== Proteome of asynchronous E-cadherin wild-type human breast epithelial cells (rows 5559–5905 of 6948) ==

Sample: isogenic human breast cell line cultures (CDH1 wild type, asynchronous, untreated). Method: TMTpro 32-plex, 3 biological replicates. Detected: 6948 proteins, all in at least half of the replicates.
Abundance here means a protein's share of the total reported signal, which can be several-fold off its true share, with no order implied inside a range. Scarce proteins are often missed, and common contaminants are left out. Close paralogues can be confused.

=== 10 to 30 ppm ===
ABHD6; ABLIM3; ACADS; ACD; ACP6; AGA; AGFG2; AGPAT1; AJUBA; AKAP10; ALS2; ANAPC2; ANKRD10; ANKRD11; ANO8; AP1S1; APOO; ARHGAP26; ARHGAP31; ARHGEF4; ARL14EP.
ARL6; ARL8B; ASDURF; ATF6; ATG4A; ATG4C; ATP5IF1; ATXN7; AXL; B3GAT3; BCAP29; BCAR3; BCAS3; BIRC2; BMPR2; BRD1; BRWD3; C12orf57; C16orf74; C1orf198; C1orf21.
C5orf24; CAMKK1; CARHSP1; CARNMT1; CASKIN2; CASZ1; CCNC; CDC34; CDT1; CEMIP2; CENPN; CEP164; CEP20; CEP63; CERS2; CHMP3; CHMP6; CHST3; CLDND1; CLK1; CLSTN1.
COL7A1; COMMD2; COX18; COX6B1; COX7A2; CRELD2; CSNK1G3; CTIF; CTU1; CWF19L2; CYB561; CYP4F11; DAD1; DAXX; DCAF12; DCUN1D3; DENND11; DES; DGKQ; DIPK2A; DMAC2.
DNAJC16; DOT1L; DROSHA; DTL; DUS4L; DYNLT1; ECSIT; EFNB1; EIPR1; ELP4; ENG; ENO2; ENOSF1; ENTPD5; ENY2; EPC1; EPHB4; EPM2AIP1; ERCC1; ESRP2; ETV3.
EVI5; EVI5L; EXOSC6; FAM111B; FAM210B; FAM234B; FAM241A; FAM53B; FBXL12; FBXL6; FBXO11; FBXO4; FBXW2; FEM1B; FGD6; FHIT; FOXM1; FUT11; GALNT4; GDAP1; GEMIN6.
GEMIN8; GFER; GGA2; GHITM; GIGYF1; GLCE; GLI3; GLS2; GMPPA; GPAT4; GPRIN1; GPS2; GTF2H2C; GUSB; HKDC1; HMGCL; HMGN4; HSCB; HSD17B8; HSP90AA4P; HSPG2.
IAH1; ICA1; IER5; IFNGR1; IFT140; IFT22; IFT80; IGSF8; INPP5K; IRX2; ISG15; ITGB3BP; JAGN1; JMY; KDELR1; KDM1B; KIZ; KYAT1; LAMTOR3; LARP1B; LIN37.
LRP8; LRRC45; LTV1; LYST; MAIP1; MALSU1; MAPKAPK5; MAPT; MBOAT2; MCAM; MCFD2; MCM8; MDP1; MIGA2; MKRN1; MMADHC; MNX1; MRM1; MRPL43; MRPL55; MRPL57.
MSANTD2; MTCH1; MYL6B; MYO5C; MZT2A; NAA16; NAA20; NAA80; NAXD; NCBP2AS2; NDUFA3; NDUFC2; NEIL2; NEK4; NEO1; NES; NFIB; NGRN; NHEJ1; NIPSNAP1; NMNAT1.
NRF1; NUDT1; NUDT16L1; NUDT18; OASL; OSCP1; PAXX; PDE7A; PDRG1; PDSS1; PDXP; PFKFB4; PHC1; PINX1; PLAT; PLAU; PLCG2; PLEKHH3; PNPLA4; POLG2; POLR2G.
POP7; PPHLN1; PPP2CB; PPP2R3A; PPP2R3C; PRPF40B; PRR14L; PTER; PYCARD; PYGO2; QPCTL; QSOX1; RAD1; RAD17; RAD54B; RBCK1; RBM45; RBM47; RBMX; RBSN; REPIN1.
RETREG3; RIC1; RILP; RING1; RNF169; RNF34; RNF41; RNPC3; RPAP2; RPS6KB2; RUSC1; RWDD1; RXRB; S100A4; SAMD4A; SCAP; SCCPDH; SEC61B; SEPHS2; SGF29; SGTB.
SH3BP1; SHARPIN; SHKBP1; SLC25A28; SLC27A1; SLC30A5; SLC30A9; SLC33A1; SLC35A4; SLC35F2; SLC44A1; SNAPC2; SNX14; SNX18; SNX19; SOCS6; SPINT1; SPNS1; SPTY2D1; ST7; STX4.
STX6; SULT1E1; SYF2; SYTL4; TAPBP; TBC1D14; TBC1D9; TECPR2; TENM3; THEM6; THG1L; TIMM10B; TIMM17B; TMED1; TMEM106B; TMEM126B; TMEM154; TMEM186; TMEM245; TMEM63A; TMOD2.
TNRC18; TOMM6; TPCN1; TRAPPC1; TRAPPC11; TSC1; TSEN2; UBE2E3; UBE2V1; UBL7; UBXN2B; UNC13D; USP20; USP31; VTI1A; WDR13; WDR37; WDTC1; YKT6; YTHDC1; ZBTB5.
ZBTB8OS; ZCCHC9; ZFYVE19; ZMAT2; ZMIZ2; ZNF217; ZNF516; ZNF618; ZNHIT2; ZNRF2; ZZZ3.